## PE P-36:2

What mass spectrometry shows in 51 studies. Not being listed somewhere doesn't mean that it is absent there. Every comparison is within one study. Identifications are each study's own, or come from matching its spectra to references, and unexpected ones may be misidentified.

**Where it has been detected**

* blood plasma (Homo sapiens) [11 studies]
* blood serum (Homo sapiens) [5 studies]
* sciatic nerve (Mus musculus) [3 studies]
* retina (Mus musculus) [3 studies]
* Huh-7 Lok cells (Homo sapiens) [2 studies]
* blood plasma (Mus musculus) [2 studies]
* kidney (Mus musculus) [2 studies]
* liver (Mus musculus) [2 studies]
* macrophages (Mus musculus) [2 studies]
* eggs (Aedes albopictus) [1 study]
* MDA-MB-468 cells (Homo sapiens) [1 study]
* adipocytes (Homo sapiens) [1 study]
* white adipose tissue (Homo sapiens) [1 study]
* Huh7 cells (Homo sapiens) [1 study]
* subcutaneous adipose tissue (Homo sapiens) [1 study]
* GSC 8-11 cells (Homo sapiens) [1 study]
* pancreatic cyst fluid (Homo sapiens) [1 study]
* skeletal muscle (Homo sapiens) [1 study]
* muscle (Homo sapiens) [1 study]
* BT-549 cells (Homo sapiens) [1 study]
* 22Rv1 cells (Homo sapiens) [1 study]
* HCT116 cells (Homo sapiens) [1 study]
* umbilical cord blood plasma (Homo sapiens) [1 study]
* cord blood plasma (Homo sapiens) [1 study]
* thyroid (Homo sapiens) [1 study]
* frontal cortex (Homo sapiens) [1 study]
* mammary epithelial stem-like cells (Homo sapiens) [1 study]
* A549 cells (Homo sapiens) [1 study]
* embryonic fibroblasts (Mus musculus) [1 study]
* embryonic stem cells (Mus musculus) [1 study]
* induced pluripotent stem cells (Mus musculus) [1 study]
* dorsal root ganglion (Mus musculus) [1 study]
* skeletal muscle (Mus musculus) [1 study]
* entorhinal cortex (Mus musculus) [1 study]
* primary visual cortex (Mus musculus) [1 study]
* cortical neurons (Mus musculus) [1 study]
* heart (Mus musculus) [1 study]
* blood plasma (Rattus norvegicus) [1 study]
* supraspinatus muscle (Rattus norvegicus) [1 study]
* distal colon (Rattus norvegicus) [1 study]
* colon (Rattus norvegicus) [1 study]
* intestinal neoplasm (Rattus norvegicus) [1 study]
* cultured cells (Trypanosoma brucei brucei) [1 study]

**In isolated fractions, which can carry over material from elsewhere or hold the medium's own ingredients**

* blood plasma, HDL (Homo sapiens) [1 study]
* frontal cortex, extracellular vesicles (Homo sapiens) [1 study]

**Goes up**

* high fat diet vs control diet, in CHCHD10 S55L heterozygous mice — heart of 75-day-old mice — 2× (n=8)

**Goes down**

* high-fat diet vs control diet, at 16 weeks — dorsal root ganglia of male C57BL/6 mice — 1.5× (n=10)
* db/db diabetic vs db/m control — retina of mice — 1.5× (n=10)

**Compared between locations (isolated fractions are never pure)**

* cord blood vs first trimester maternal plasma — Homo sapiens — 4.3× lower (n=44)